**Metabolites in unstimulated RagA-deficient mouse bone marrow-derived macrophages (negative-ion LC-MS)**

Macrophages were differentiated from the bone marrow of mice carrying floxed Rraga and a tamoxifen-inducible Cre, and tamoxifen was added during culture to delete RagA. RagA is a Rag GTPase needed for amino-acid sensing and for recruiting mTORC1 to the lysosome, so these cells have impaired mTORC1 signalling. The cells were left unstimulated for 18 h, extracted in cold solvent and analysed by reversed-phase LC-MS in negative-ion mode.

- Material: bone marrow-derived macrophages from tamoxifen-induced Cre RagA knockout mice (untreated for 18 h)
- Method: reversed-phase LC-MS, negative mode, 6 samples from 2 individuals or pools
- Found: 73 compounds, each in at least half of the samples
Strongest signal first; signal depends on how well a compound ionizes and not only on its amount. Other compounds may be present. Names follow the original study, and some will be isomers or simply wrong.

- Phosphate
- Taurine
- Palmitic acid
- Glutathione
- AMP
- Itaconic acid
- Pyrophosphate
- Stearic acid
- 4-Hydroxyglutamate semialdehyde
- Ascorbic acid
- Lactic acid
- Capric acid
- Inosine
- Myristic acid
- Phosphocreatine
- Malic acid
- UMP
- FA 18:1
- Heptanoic acid
- N-Acetylneuraminic acid
- Caproic acid
- GMP
- Hypoxanthine
- IDP
- Adenine
- Lauric acid
- Glyceraldehyde 3-phosphate or Dihydroxyacetone phosphate
- Ribose 1-phosphate
- Citric acid
- Glucose
- FA 20:4
- N-Formylkynurenine
- Succinic acid
- Hypotaurine
- 3-Methyl-2-oxobutanoic acid
- Docosahexaenoic acid
- Docosapentaenoic acid
- Pyruvic acid
- Xanthine
- Glucose 6-phosphate
- 2-Oxoglutaric acid
- 2-Phosphoglyceric acid or 3-Phosphoglyceric acid
- ADP
- Asparagine
- FA 16:1
- UDP-glucose
- UDP-N-acetylglucosamine
- 2-Hydroxyglutaric acid or Citramalic acid
- Linoleic acid
- ADP-ribose
- Adenosine
- Glycerophosphoethanolamine
- Cytidine
- EPA
- IMP
- Oxaloacetic acid
- gamma-Glutamyl-gamma-aminobutyric acid
- CMP-N-acetylneuraminic acid
- Glycerol 3-phosphate
- Maltose
- Uric acid
- N-Glycolylneuraminic acid
- Fumaric acid
- Dihomo-gamma-linolenic acid
- GDP
- FA 14:1
- N-Acetylmethionine
- dTMP
- Fructose 1,6-bisphosphate
- Sedoheptulose 1-phosphate
- Carnosine
- Serotonin
- Dehydroascorbic acid

Phosphate and taurine dominate, and glutathione and AMP rank among the top few metabolites. Itaconate is detected at a moderate level. The deletion was induced with tamoxifen in culture, and the drug could affect metabolism independently of RagA loss.